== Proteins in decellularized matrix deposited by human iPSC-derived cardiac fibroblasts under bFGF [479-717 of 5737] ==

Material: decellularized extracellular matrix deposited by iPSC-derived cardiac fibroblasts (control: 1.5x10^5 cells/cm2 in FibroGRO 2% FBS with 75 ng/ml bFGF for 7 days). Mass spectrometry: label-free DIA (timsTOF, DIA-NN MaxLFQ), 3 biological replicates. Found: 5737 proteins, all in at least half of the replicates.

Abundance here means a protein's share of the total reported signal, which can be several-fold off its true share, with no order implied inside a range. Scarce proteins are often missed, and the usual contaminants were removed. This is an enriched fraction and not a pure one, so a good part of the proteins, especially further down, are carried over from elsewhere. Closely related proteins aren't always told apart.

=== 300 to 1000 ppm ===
{"gene_name": "AGRN", "accession": "O00468", "name": "Agrin"}
{"gene_name": "ARPC5L", "accession": "Q9BPX5", "name": "Actin-related protein 2/3 complex subunit 5-like protein"}
{"gene_name": "ATP5F1D", "accession": "P30049", "name": "ATP synthase F(1) complex subunit delta, mitochondrial"}
{"gene_name": "ATP5ME", "accession": "P56385", "name": "ATP synthase F(0) complex subunit e, mitochondrial"}
{"gene_name": "BUB3", "accession": "O43684", "name": "Mitotic checkpoint protein BUB3"}
{"gene_name": "CANX", "accession": "P27824", "name": "Calnexin"}
{"gene_name": "CAVIN3", "accession": "Q969G5", "name": "Caveolae-associated protein 3"}
{"gene_name": "CDC42", "accession": "P60953", "name": "Cell division control protein 42 homolog"}
{"gene_name": "CYB5B", "accession": "O43169", "name": "Cytochrome b5 type B"}
{"gene_name": "DLST", "accession": "P36957", "name": "Dihydrolipoyllysine-residue succinyltransferase component of 2-oxoglutarate dehydrogenase complex, mitochondrial"}
{"gene_name": "EEF1E1", "accession": "O43324", "name": "Eukaryotic translation elongation factor 1 epsilon-1"}
{"gene_name": "EIF2S2", "accession": "P20042", "name": "Eukaryotic translation initiation factor 2 subunit 2"}
{"gene_name": "EPRS1", "accession": "P07814", "name": "Bifunctional glutamate/proline--tRNA ligase"}
{"gene_name": "ERLIN1", "accession": "O75477", "name": "Erlin-1"}
{"gene_name": "F13A1", "accession": "P00488", "name": "Coagulation factor XIII A chain"}
{"gene_name": "GALNT2", "accession": "Q10471", "name": "Polypeptide N-acetylgalactosaminyltransferase 2"}
{"gene_name": "GLIPR2", "accession": "Q9H4G4", "name": "Golgi-associated plant pathogenesis-related protein 1"}
{"gene_name": "GPX8", "accession": "Q8TED1", "name": "Probable glutathione peroxidase 8"}
{"gene_name": "HEATR1", "accession": "Q9H583", "name": "HEAT repeat-containing protein 1"}
{"gene_name": "HNRNPD", "accession": "Q14103", "name": "Heterogeneous nuclear ribonucleoprotein D0"}
{"gene_name": "HNRNPH1", "accession": "P31943", "name": "Heterogeneous nuclear ribonucleoprotein H"}
{"gene_name": "MANF", "accession": "P55145", "name": "Mesencephalic astrocyte-derived neurotrophic factor"}
{"gene_name": "MATR3", "accession": "P43243", "name": "Matrin-3"}
{"gene_name": "MYBBP1A", "accession": "Q9BQG0", "name": "Myb-binding protein 1A"}
{"gene_name": "NCL", "accession": "P19338", "name": "Nucleolin"}
{"gene_name": "NID1", "accession": "P14543", "name": "Nidogen-1"}
{"gene_name": "NME2", "accession": "P22392", "name": "Nucleoside diphosphate kinase B"}
{"gene_name": "P4HB", "accession": "P07237", "name": "Protein disulfide-isomerase"}
{"gene_name": "PCBP1", "accession": "Q15365", "name": "Poly(rC)-binding protein 1"}
{"gene_name": "PPP1CA", "accession": "P62136", "name": "Serine/threonine-protein phosphatase PP1-alpha catalytic subunit"}
{"gene_name": "PPP1R9B", "accession": "Q96SB3", "name": "Neurabin-2"}
{"gene_name": "PRKDC", "accession": "P78527", "name": "DNA-dependent protein kinase catalytic subunit"}
{"gene_name": "PSMD11", "accession": "O00231", "name": "26S proteasome non-ATPase regulatory subunit 11"}
{"gene_name": "RARS1", "accession": "P54136", "name": "Arginine--tRNA ligase, cytoplasmic"}
{"gene_name": "RBBP4/RBBP7", "accession": "Q09028", "name": "Histone-binding protein RBBP4"}
{"gene_name": "RER1", "accession": "O15258", "name": "Protein RER1"}
{"gene_name": "RPL34", "accession": "P49207", "name": "Large ribosomal subunit protein eL34"}
{"gene_name": "RPSA", "accession": "P08865", "name": "Small ribosomal subunit protein uS2"}
{"gene_name": "SARS1", "accession": "P49591", "name": "Serine--tRNA ligase, cytoplasmic"}
{"gene_name": "SDHA", "accession": "P31040", "name": "Succinate dehydrogenase [ubiquinone] flavoprotein subunit, mitochondrial"}
{"gene_name": "SFXN3", "accession": "Q9BWM7", "name": "Sideroflexin-3"}
{"gene_name": "STAT1", "accession": "P42224", "name": "Signal transducer and activator of transcription 1-alpha/beta"}
{"gene_name": "SYNCRIP", "accession": "O60506", "name": "Heterogeneous nuclear ribonucleoprotein Q"}
{"gene_name": "TRIM28", "accession": "Q13263", "name": "Transcription intermediary factor 1-beta"}
{"gene_name": "TUBAL3/TUBA4A/TUBA1C", "accession": "A6NHL2", "name": "Tubulin alpha chain-like 3"}
{"gene_name": "UGP2", "accession": "Q16851", "name": "UTP--glucose-1-phosphate uridylyltransferase"}

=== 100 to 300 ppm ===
{"gene": "ABCD3", "protein_id": "P28288", "protein_name": "ATP-binding cassette sub-family D member 3"}
{"gene": "ABCF2", "protein_id": "Q9UG63", "protein_name": "ATP-binding cassette sub-family F member 2"}
{"gene": "ACAT1", "protein_id": "P24752", "protein_name": "Acetyl-CoA acetyltransferase, mitochondrial"}
{"gene": "ACSL3", "protein_id": "O95573", "protein_name": "Fatty acid CoA ligase Acsl3"}
{"gene": "ACTR1B/ACTR1A", "protein_id": "P42025", "protein_name": "Beta-centractin"}
{"gene": "ACTR2", "protein_id": "P61160", "protein_name": "Actin-related protein 2"}
{"gene": "AEBP1", "protein_id": "Q8IUX7", "protein_name": "Adipocyte enhancer-binding protein 1"}
{"gene": "AIMP1", "protein_id": "Q12904", "protein_name": "Aminoacyl tRNA synthase complex-interacting multifunctional protein 1"}
{"gene": "ANPEP", "protein_id": "P15144", "protein_name": "Aminopeptidase N"}
{"gene": "AP2M1", "protein_id": "Q96CW1", "protein_name": "AP-2 complex subunit mu"}
{"gene": "ARCN1", "protein_id": "P48444", "protein_name": "Coatomer subunit delta"}
{"gene": "ARMCX1", "protein_id": "Q9P291", "protein_name": "Armadillo repeat-containing X-linked protein 1"}
{"gene": "ARPC1B", "protein_id": "O15143", "protein_name": "Actin-related protein 2/3 complex subunit 1B"}
{"gene": "ARPC5", "protein_id": "O15511", "protein_name": "Actin-related protein 2/3 complex subunit 5"}
{"gene": "ASCC3", "protein_id": "Q8N3C0", "protein_name": "Activating signal cointegrator 1 complex subunit 3"}
{"gene": "ATAD3A", "protein_id": "Q9NVI7", "protein_name": "ATPase family AAA domain-containing protein 3A"}
{"gene": "ATP5MJ", "protein_id": "P56378", "protein_name": "ATP synthase F(0) complex subunit j, mitochondrial"}
{"gene": "ATP5MK", "protein_id": "Q96IX5", "protein_name": "ATP synthase F(0) complex subunit k, mitochondrial"}
{"gene": "ATP5PB", "protein_id": "P24539", "protein_name": "ATP synthase peripheral stalk subunit b, mitochondrial"}
{"gene": "ATP6V1A", "protein_id": "P38606", "protein_name": "V-type proton ATPase catalytic subunit A"}
{"gene": "BRIX1", "protein_id": "Q8TDN6", "protein_name": "Ribosome biogenesis protein BRX1 homolog"}
{"gene": "BSG", "protein_id": "P35613", "protein_name": "Basigin"}
{"gene": "C11orf98", "protein_id": "E9PRG8", "protein_name": "Uncharacterized protein C11orf98"}
{"gene": "CAPNS1", "protein_id": "P04632", "protein_name": "Calpain small subunit 1"}
{"gene": "CARS1", "protein_id": "P49589", "protein_name": "Cysteine--tRNA ligase, cytoplasmic"}
{"gene": "CCN2", "protein_id": "P29279", "protein_name": "CCN family member 2"}
{"gene": "CCT7", "protein_id": "Q99832", "protein_name": "T-complex protein 1 subunit eta"}
{"gene": "CEMIP", "protein_id": "Q8WUJ3", "protein_name": "Cell migration-inducing and hyaluronan-binding protein"}
{"gene": "CKAP5", "protein_id": "Q14008", "protein_name": "Cytoskeleton-associated protein 5"}
{"gene": "CORO1B", "protein_id": "Q9BR76", "protein_name": "Coronin-1B"}
{"gene": "COX5B", "protein_id": "P10606", "protein_name": "Cytochrome c oxidase subunit 5B, mitochondrial"}
{"gene": "CPNE1", "protein_id": "Q99829", "protein_name": "Copine-1"}
{"gene": "CSNK2A1", "protein_id": "P68400", "protein_name": "Casein kinase II subunit alpha"}
{"gene": "CTNND1", "protein_id": "O60716", "protein_name": "Catenin delta-1"}
{"gene": "DDX18", "protein_id": "Q9NVP1", "protein_name": "ATP-dependent RNA helicase DDX18"}
{"gene": "DLD", "protein_id": "P09622", "protein_name": "Dihydrolipoyl dehydrogenase, mitochondrial"}
{"gene": "DPM1", "protein_id": "O60762", "protein_name": "Dolichol-phosphate mannosyltransferase subunit 1"}
{"gene": "DRG1", "protein_id": "Q9Y295", "protein_name": "Developmentally-regulated GTP-binding protein 1"}
{"gene": "DSG2", "protein_id": "Q14126", "protein_name": "Desmoglein-2"}
{"gene": "DSTN", "protein_id": "P60981", "protein_name": "Destrin"}
{"gene": "DYNC1I2", "protein_id": "Q13409", "protein_name": "Cytoplasmic dynein 1 intermediate chain 2"}
{"gene": "DYNC1LI1", "protein_id": "Q9Y6G9", "protein_name": "Cytoplasmic dynein 1 light intermediate chain 1"}
{"gene": "EFTUD2", "protein_id": "Q15029", "protein_name": "116 kDa U5 small nuclear ribonucleoprotein component"}
{"gene": "EHD2", "protein_id": "Q9NZN4", "protein_name": "EH domain-containing protein 2"}
{"gene": "EIF2S1", "protein_id": "P05198", "protein_name": "Eukaryotic translation initiation factor 2 subunit 1"}
{"gene": "EIF2S3", "protein_id": "P41091", "protein_name": "Eukaryotic translation initiation factor 2 subunit 3"}
{"gene": "EIF3A", "protein_id": "Q14152", "protein_name": "Eukaryotic translation initiation factor 3 subunit A"}
{"gene": "EIF3C", "protein_id": "Q99613", "protein_name": "Eukaryotic translation initiation factor 3 subunit C"}
{"gene": "EIF6", "protein_id": "P56537", "protein_name": "Eukaryotic translation initiation factor 6"}
{"gene": "ELAVL1", "protein_id": "Q15717", "protein_name": "ELAV-like protein 1"}
{"gene": "EMC1", "protein_id": "Q8N766", "protein_name": "ER membrane protein complex subunit 1"}
{"gene": "ENAH", "protein_id": "Q8N8S7", "protein_name": "Protein enabled homolog"}
{"gene": "ERGIC1", "protein_id": "Q969X5", "protein_name": "Endoplasmic reticulum-Golgi intermediate compartment protein 1"}
{"gene": "ESYT1", "protein_id": "Q9BSJ8", "protein_name": "Extended synaptotagmin-1"}
{"gene": "ETF1", "protein_id": "P62495", "protein_name": "Eukaryotic peptide chain release factor subunit 1"}
{"gene": "FARP1", "protein_id": "Q9Y4F1", "protein_name": "FERM, ARHGEF and pleckstrin domain-containing protein 1"}
{"gene": "FBLN2", "protein_id": "P98095", "protein_name": "Fibulin-2"}
{"gene": "FBN2", "protein_id": "P35556", "protein_name": "Fibrillin-2"}
{"gene": "FKBP8", "protein_id": "Q14318", "protein_name": "Peptidyl-prolyl cis-trans isomerase FKBP8"}
{"gene": "G6PD", "protein_id": "P11413", "protein_name": "Glucose-6-phosphate 1-dehydrogenase"}
{"gene": "GANAB", "protein_id": "Q14697", "protein_name": "Neutral alpha-glucosidase AB"}
{"gene": "GAR1", "protein_id": "Q9NY12", "protein_name": "H/ACA ribonucleoprotein complex subunit 1"}
{"gene": "GLG1", "protein_id": "Q92896", "protein_name": "Golgi apparatus protein 1"}
{"gene": "GNB2", "protein_id": "P62879", "protein_name": "Guanine nucleotide-binding protein G(I)/G(S)/G(T) subunit beta-2"}
{"gene": "GOLT1B", "protein_id": "Q9Y3E0", "protein_name": "Vesicle transport protein GOT1B"}
{"gene": "GPX1", "protein_id": "P07203", "protein_name": "Glutathione peroxidase 1"}
{"gene": "GTF2I", "protein_id": "P78347", "protein_name": "General transcription factor II-I"}
{"gene": "GTPBP4", "protein_id": "Q9BZE4", "protein_name": "GTP-binding protein 4"}
{"gene": "H2AZ1/H2AZ2", "protein_id": "P0C0S5", "protein_name": "Histone H2A.Z"}
{"gene": "HAPLN1", "protein_id": "P10915", "protein_name": "Hyaluronan and proteoglycan link protein 1"}
{"gene": "HDAC2", "protein_id": "Q92769", "protein_name": "Histone deacetylase 2"}
{"gene": "HMGB2", "protein_id": "P26583", "protein_name": "High mobility group protein B2"}
{"gene": "HMGN2", "protein_id": "P05204", "protein_name": "Non-histone chromosomal protein HMG-17"}
{"gene": "HNRNPA0", "protein_id": "Q13151", "protein_name": "Heterogeneous nuclear ribonucleoprotein A0"}
{"gene": "HNRNPDL", "protein_id": "O14979", "protein_name": "Heterogeneous nuclear ribonucleoprotein D-like"}
{"gene": "HNRNPL", "protein_id": "P14866", "protein_name": "Heterogeneous nuclear ribonucleoprotein L"}
{"gene": "HSD17B4", "protein_id": "P51659", "protein_name": "Peroxisomal multifunctional enzyme type 2"}
{"gene": "HSP90B1", "protein_id": "P14625", "protein_name": "Endoplasmin"}
{"gene": "IDH2", "protein_id": "P48735", "protein_name": "Isocitrate dehydrogenase [NADP], mitochondrial"}
{"gene": "IGF2BP1", "protein_id": "Q9NZI8", "protein_name": "Insulin-like growth factor 2 mRNA-binding protein 1"}
{"gene": "IGF2BP2", "protein_id": "Q9Y6M1", "protein_name": "Insulin-like growth factor 2 mRNA-binding protein 2"}
{"gene": "IGF2BP3", "protein_id": "O00425", "protein_name": "Insulin-like growth factor 2 mRNA-binding protein 3"}
{"gene": "IMP3", "protein_id": "Q9NV31", "protein_name": "U3 small nucleolar ribonucleoprotein protein IMP3"}
{"gene": "ITGA5", "protein_id": "P08648", "protein_name": "Integrin alpha-5"}
{"gene": "KHDRBS1", "protein_id": "Q07666", "protein_name": "KH domain-containing, RNA-binding, signal transduction-associated protein 1"}
{"gene": "KHSRP", "protein_id": "Q92945", "protein_name": "Far upstream element-binding protein 2"}
{"gene": "KIF5B", "protein_id": "P33176", "protein_name": "Kinesin-1 heavy chain"}
{"gene": "KPNB1", "protein_id": "Q14974", "protein_name": "Importin subunit beta-1"}
{"gene": "KRT19", "protein_id": "P08727", "protein_name": "Keratin, type I cytoskeletal 19"}
{"gene": "LARS1", "protein_id": "Q9P2J5", "protein_name": "Leucine--tRNA ligase, cytoplasmic"}
{"gene": "LEMD2", "protein_id": "Q8NC56", "protein_name": "LEM domain-containing protein 2"}
{"gene": "LTBP4", "protein_id": "Q8N2S1", "protein_name": "Latent-transforming growth factor beta-binding protein 4"}
{"gene": "MACF1", "protein_id": "Q9UPN3", "protein_name": "Microtubule-actin cross-linking factor 1, isoforms 1/2/3/4/5"}
{"gene": "MAGOH/MAGOHB", "protein_id": "P61326", "protein_name": "Protein mago nashi homolog"}
{"gene": "MAVS", "protein_id": "Q7Z434", "protein_name": "Mitochondrial antiviral-signaling protein"}
{"gene": "MFAP2", "protein_id": "P55001", "protein_name": "Microfibrillar-associated protein 2"}
{"gene": "MMP1", "protein_id": "P03956", "protein_name": "Interstitial collagenase"}
{"gene": "MOXD1", "protein_id": "Q6UVY6", "protein_name": "DBH-like monooxygenase protein 1"}
{"gene": "MPDU1", "protein_id": "O75352", "protein_name": "Mannose-P-dolichol utilization defect 1 protein"}
{"gene": "MRPL11", "protein_id": "Q9Y3B7", "protein_name": "Large ribosomal subunit protein uL11m"}
{"gene": "MRPL16", "protein_id": "Q9NX20", "protein_name": "Large ribosomal subunit protein uL16m"}
{"gene": "MSN", "protein_id": "P26038", "protein_name": "Moesin"}
{"gene": "MTCH1", "protein_id": "Q9NZJ7", "protein_name": "Mitochondrial carrier homolog 1"}
{"gene": "MTDH", "protein_id": "Q86UE4", "protein_name": "Protein LYRIC"}
{"gene": "MYL6B", "protein_id": "P14649", "protein_name": "Myosin light chain 6B"}
{"gene": "NARS1", "protein_id": "O43776", "protein_name": "Asparagine--tRNA ligase, cytoplasmic"}
{"gene": "NDUFA13", "protein_id": "Q9P0J0", "protein_name": "NADH dehydrogenase [ubiquinone] 1 alpha subcomplex subunit 13"}
{"gene": "NDUFA5", "protein_id": "Q16718", "protein_name": "NADH dehydrogenase [ubiquinone] 1 alpha subcomplex subunit 5"}
{"gene": "NDUFA9", "protein_id": "Q16795", "protein_name": "NADH dehydrogenase [ubiquinone] 1 alpha subcomplex subunit 9, mitochondrial"}
{"gene": "NDUFAF2", "protein_id": "Q8N183", "protein_name": "NADH dehydrogenase [ubiquinone] 1 alpha subcomplex assembly factor 2"}
{"gene": "NDUFS1", "protein_id": "P28331", "protein_name": "NADH-ubiquinone oxidoreductase 75 kDa subunit, mitochondrial"}
{"gene": "NDUFS8", "protein_id": "O00217", "protein_name": "NADH dehydrogenase [ubiquinone] iron-sulfur protein 8, mitochondrial"}
{"gene": "NIFK", "protein_id": "Q9BYG3", "protein_name": "MKI67 FHA domain-interacting nucleolar phosphoprotein"}
{"gene": "NME2P1/NME2", "protein_id": "O60361", "protein_name": "Putative nucleoside diphosphate kinase"}
{"gene": "NMT1", "protein_id": "P30419", "protein_name": "Glycylpeptide N-tetradecanoyltransferase 1"}
{"gene": "NUMA1", "protein_id": "Q14980", "protein_name": "Nuclear mitotic apparatus protein 1"}
{"gene": "NUP43", "protein_id": "Q8NFH3", "protein_name": "Nucleoporin Nup43"}
{"gene": "OGDH", "protein_id": "Q02218", "protein_name": "2-oxoglutarate dehydrogenase complex component E1"}
{"gene": "PA2G4", "protein_id": "Q9UQ80", "protein_name": "Proliferation-associated protein 2G4"}
{"gene": "PALM2AKAP2", "protein_id": "Q9Y2D5", "protein_name": "PALM2-AKAP2 fusion protein"}
{"gene": "PARP1", "protein_id": "P09874", "protein_name": "Poly [ADP-ribose] polymerase 1"}
{"gene": "PCOLCE", "protein_id": "Q15113", "protein_name": "Procollagen C-endopeptidase enhancer 1"}
{"gene": "PDHA1", "protein_id": "P08559", "protein_name": "Pyruvate dehydrogenase E1 component subunit alpha, somatic form, mitochondrial"}
{"gene": "PDIA6", "protein_id": "Q15084", "protein_name": "Protein disulfide-isomerase A6"}
{"gene": "PDLIM1", "protein_id": "O00151", "protein_name": "PDZ and LIM domain protein 1"}
{"gene": "PFKP", "protein_id": "Q01813", "protein_name": "ATP-dependent 6-phosphofructokinase, platelet type"}
{"gene": "PNN", "protein_id": "Q9H307", "protein_name": "Pinin"}
{"gene": "PNO1", "protein_id": "Q9NRX1", "protein_name": "RNA-binding protein PNO1"}
{"gene": "PPP1CB", "protein_id": "P62140", "protein_name": "Serine/threonine-protein phosphatase PP1-beta catalytic subunit"}
{"gene": "PPP1R18", "protein_id": "Q6NYC8", "protein_name": "Phostensin"}
{"gene": "PPP2R1A", "protein_id": "P30153", "protein_name": "Serine/threonine-protein phosphatase 2A 65 kDa regulatory subunit A alpha isoform"}
{"gene": "PRDX2", "protein_id": "P32119", "protein_name": "Peroxiredoxin-2"}
{"gene": "PSMD13", "protein_id": "Q9UNM6", "protein_name": "26S proteasome non-ATPase regulatory subunit 13"}
{"gene": "PSMD2", "protein_id": "Q13200", "protein_name": "26S proteasome non-ATPase regulatory subunit 2"}
{"gene": "PWP2", "protein_id": "Q15269", "protein_name": "Periodic tryptophan protein 2 homolog"}
{"gene": "PYGB", "protein_id": "P11216", "protein_name": "Glycogen phosphorylase, brain form"}
{"gene": "QARS1", "protein_id": "P47897", "protein_name": "Glutamine--tRNA ligase"}
{"gene": "QSOX1", "protein_id": "O00391", "protein_name": "Sulfhydryl oxidase 1"}
{"gene": "RAB35", "protein_id": "Q15286", "protein_name": "Ras-related protein Rab-35"}
{"gene": "RAB7A", "protein_id": "P51149", "protein_name": "Ras-related protein Rab-7a"}
{"gene": "RALY", "protein_id": "Q9UKM9", "protein_name": "RNA-binding protein Raly"}
{"gene": "RBM14", "protein_id": "Q96PK6", "protein_name": "RNA-binding protein 14"}
{"gene": "RECQL", "protein_id": "P46063", "protein_name": "ATP-dependent DNA helicase Q1"}
{"gene": "RNH1", "protein_id": "P13489", "protein_name": "Ribonuclease inhibitor"}
{"gene": "RPL7L1", "protein_id": "Q6DKI1", "protein_name": "Ribosomal protein uL30-like"}
{"gene": "RPP30", "protein_id": "P78346", "protein_name": "Ribonuclease P protein subunit p30"}
{"gene": "RTCB", "protein_id": "Q9Y3I0", "protein_name": "RNA-splicing ligase RtcB homolog"}
{"gene": "RUVBL2", "protein_id": "Q9Y230", "protein_name": "RuvB-like 2"}
{"gene": "S100A13", "protein_id": "Q99584", "protein_name": "Protein S100-A13"}
{"gene": "S100A16", "protein_id": "Q96FQ6", "protein_name": "Protein S100-A16"}
{"gene": "SEC13", "protein_id": "P55735", "protein_name": "Protein SEC13 homolog"}
{"gene": "SEC31A", "protein_id": "O94979", "protein_name": "Protein transport protein Sec31A"}
{"gene": "SEC61B", "protein_id": "P60468", "protein_name": "Protein transport protein Sec61 subunit beta"}
{"gene": "SEMA3C", "protein_id": "Q99985", "protein_name": "Semaphorin-3C"}
{"gene": "SERPINE2", "protein_id": "P07093", "protein_name": "Glia-derived nexin"}
{"gene": "SF1", "protein_id": "Q15637", "protein_name": "Splicing factor 1"}
{"gene": "SF3A1", "protein_id": "Q15459", "protein_name": "Splicing factor 3A subunit 1"}
{"gene": "SF3B2", "protein_id": "Q13435", "protein_name": "Splicing factor 3B subunit 2"}
{"gene": "SFRP2", "protein_id": "Q96HF1", "protein_name": "Secreted frizzled-related protein 2"}
{"gene": "SLC25A11", "protein_id": "Q02978", "protein_name": "Mitochondrial 2-oxoglutarate/malate carrier protein"}
{"gene": "SLC25A24", "protein_id": "Q6NUK1", "protein_name": "Mitochondrial adenyl nucleotide antiporter SLC25A24"}
{"gene": "SLC35B2", "protein_id": "Q8TB61", "protein_name": "Adenosine 3'-phospho 5'-phosphosulfate transporter 1"}
{"gene": "SLX9", "protein_id": "Q9NSI2", "protein_name": "Ribosome biogenesis protein SLX9 homolog"}
{"gene": "SMARCA5", "protein_id": "O60264", "protein_name": "SWI/SNF-related matrix-associated actin-dependent regulator of chromatin subfamily A member 5"}
{"gene": "SMCHD1", "protein_id": "A6NHR9", "protein_name": "Structural maintenance of chromosomes flexible hinge domain-containing protein 1"}
{"gene": "SMU1", "protein_id": "Q2TAY7", "protein_name": "WD40 repeat-containing protein SMU1"}
{"gene": "SNRNP200", "protein_id": "O75643", "protein_name": "U5 small nuclear ribonucleoprotein 200 kDa helicase"}
{"gene": "SP100", "protein_id": "P23497", "protein_name": "Nuclear autoantigen Sp-100"}
{"gene": "SPARC", "protein_id": "P09486", "protein_name": "SPARC"}
{"gene": "SRP68", "protein_id": "Q9UHB9", "protein_name": "Signal recognition particle subunit SRP68"}
{"gene": "SRPRB", "protein_id": "Q9Y5M8", "protein_name": "Signal recognition particle receptor subunit beta"}
{"gene": "SRSF10", "protein_id": "O75494", "protein_name": "Serine/arginine-rich splicing factor 10"}
{"gene": "STK10", "protein_id": "O94804", "protein_name": "Serine/threonine-protein kinase 10"}
{"gene": "SYNE3", "protein_id": "Q6ZMZ3", "protein_name": "Nesprin-3"}
{"gene": "TAGLN", "protein_id": "Q01995", "protein_name": "Transgelin"}
{"gene": "TAGLN2", "protein_id": "P37802", "protein_name": "Transgelin-2"}
{"gene": "TARDBP", "protein_id": "Q13148", "protein_name": "TAR DNA-binding protein 43"}
{"gene": "TMED9", "protein_id": "Q9BVK6", "protein_name": "Transmembrane emp24 domain-containing protein 9"}
{"gene": "TMOD3", "protein_id": "Q9NYL9", "protein_name": "Tropomodulin-3"}
{"gene": "TMTC3", "protein_id": "Q6ZXV5", "protein_name": "Protein O-mannosyl-transferase TMTC3"}
{"gene": "TP53BP1", "protein_id": "Q12888", "protein_name": "TP53-binding protein 1"}
{"gene": "TPR", "protein_id": "P12270", "protein_name": "Nucleoprotein TPR"}
{"gene": "TRPV2", "protein_id": "Q9Y5S1", "protein_name": "Transient receptor potential cation channel subfamily V member 2"}
{"gene": "TUBB2A/TUBB2B", "protein_id": "Q13885", "protein_name": "Tubulin beta-2A chain"}
{"gene": "TUBB6", "protein_id": "Q9BUF5", "protein_name": "Tubulin beta-6 chain"}
{"gene": "VARS1", "protein_id": "P26640", "protein_name": "Valine--tRNA ligase"}
{"gene": "VKORC1", "protein_id": "Q9BQB6", "protein_name": "Vitamin K epoxide reductase complex subunit 1"}
{"gene": "VPS35", "protein_id": "Q96QK1", "protein_name": "Vacuolar protein sorting-associated protein 35"}
{"gene": "WDR43", "protein_id": "Q15061", "protein_name": "WD repeat-containing protein 43"}
{"gene": "WDR75", "protein_id": "Q8IWA0", "protein_name": "WD repeat-containing protein 75"}
{"gene": "YARS1", "protein_id": "P54577", "protein_name": "Tyrosine--tRNA ligase, cytoplasmic"}
{"gene": "ZNF185", "protein_id": "O15231", "protein_name": "Zinc finger protein 185"}
{"gene": "ZYX", "protein_id": "Q15942", "protein_name": "Zyxin"}